UvrABC system protein C (uvrC), Mycolicibacterium smegmatis [A0QWV6]

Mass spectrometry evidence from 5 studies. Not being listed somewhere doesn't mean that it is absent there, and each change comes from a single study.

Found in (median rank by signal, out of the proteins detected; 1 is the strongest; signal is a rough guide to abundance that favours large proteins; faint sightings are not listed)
  cultured cells	rank 1600 of 3600 (5 studies, 1300 to 2200)

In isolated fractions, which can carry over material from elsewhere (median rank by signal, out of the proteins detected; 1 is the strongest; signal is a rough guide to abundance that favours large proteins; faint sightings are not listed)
  cultured cells, ribosomes	rank 640 of 3100 (1 study)

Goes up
  heat shock 45 °C for 3 h vs 37 °C, wild type — Mycolicibacterium smegmatis MC2 155 cultures grown in 7H9 medium — 1.6x (n=3)